Title: PBANKA_1365500 (Exported protein IBIS1), Plasmodium berghei

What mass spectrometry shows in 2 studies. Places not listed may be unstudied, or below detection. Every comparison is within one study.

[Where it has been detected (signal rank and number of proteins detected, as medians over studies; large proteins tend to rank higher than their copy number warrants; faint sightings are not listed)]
* schizonts | no. 42 of 1800 (1 study)
* zygotes | no. 83 of 1200 (1 study)

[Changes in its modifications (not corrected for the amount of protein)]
* S159 phosphorylation (PBANKA_1365500): gexp15 knockout vs parental wild type, in saponin-treated schizonts purified from infected mice, Plasmodium berghei ANKA: 11x higher (n=5)
* S318 phosphorylation (PBANKA_1365500): gexp15 knockout vs parental wild type, in saponin-treated schizonts purified from infected mice, Plasmodium berghei ANKA: 9.1x higher (n=5)